# Dnah2, Dynein axonemal heavy chain 2 in Mus musculus

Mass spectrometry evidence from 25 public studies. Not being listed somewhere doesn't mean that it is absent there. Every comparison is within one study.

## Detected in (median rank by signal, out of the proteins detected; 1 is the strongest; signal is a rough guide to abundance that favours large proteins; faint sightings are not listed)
  sperm [rank 390 of 4600 (2 studies, 340 to 440)]
  muscle-tendon junction [rank 810 of 3400 (1 study)]
  cortical GFP-negative cells [rank 920 of 3900 (2 studies, 430 to 1400)]
  round spermatids [rank 1900 of 6100 (2 studies, 920 to 2900)]
  Hoxb8-derived macrophages [rank 1800 of 4300 (1 study)]
  testis [rank 2100 of 5900 (3 studies, 900 to 2700)]
  cortex [rank 1800 of 4200 (1 study)]
  soleus muscle [rank 2400 of 4200 (1 study)]
  tendon [rank 2300 of 3600 (1 study)]
  heart [rank 3100 of 6000 (1 study)]
  pericytes [rank 2800 of 5000 (1 study)]
  LM3 cells [rank 3400 of 5800 (1 study)]
  forebrain [rank 4100 of 7600 (1 study)]
  B16 cells [rank 3700 of 5600 (1 study)]
  spermatocytes [rank 4200 of 7000 (1 study)]
  gonadal white adipocytes [rank 4400 of 7600 (1 study)]
  lung [rank 5000 of 8800 (2 studies, 4900 to 5000)]

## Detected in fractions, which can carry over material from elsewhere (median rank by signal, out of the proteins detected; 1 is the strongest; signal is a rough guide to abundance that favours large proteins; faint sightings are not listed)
  inferior colliculus, synaptosome-enriched P2 fraction [rank 510 of 4700 (1 study)]

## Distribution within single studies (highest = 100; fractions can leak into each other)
  brain 100, kidney 56, liver 27

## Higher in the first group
  sorted male germ cells from mouse testis; early diplotene vs late pachytene spermatocytes: 2.8x (n=3)

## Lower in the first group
  cultured primary mouse mast cells; IgE and IL-33 vs untreated: 1.6x (n=4)
  allograft tumors of mouse melanoma cells grown in C57BL/6 mice; Ndufs4 knockout vs non-targeting control: 1.4x (n=4)
  sorted male germ cells from mouse testis; round spermatids vs late diplotene spermatocytes: 1.5x (n=3)
  sorted male germ cells from mouse testis; zygotene vs leptotene spermatocytes: 2.2x (n=3)

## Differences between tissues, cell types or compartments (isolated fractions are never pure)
  Mus musculus; kidney vs brain: 1.8x lower (n=2)
  Mus musculus; liver vs brain: 3.6x lower (n=2)